**Os03g0340700 protein (Os03g0340700), Oryza sativa [Q0DS08]**

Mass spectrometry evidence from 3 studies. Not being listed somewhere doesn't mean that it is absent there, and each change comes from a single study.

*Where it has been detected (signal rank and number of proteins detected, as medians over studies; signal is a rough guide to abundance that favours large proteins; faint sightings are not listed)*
* seedling  #2500 of 4200 (1 study)
* leaf  #3800 of 7700 (2 studies, 3300 to 4300)

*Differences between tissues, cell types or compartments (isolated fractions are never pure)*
* seed vs leaf — Oryza sativa — 1.7x lower (n=3)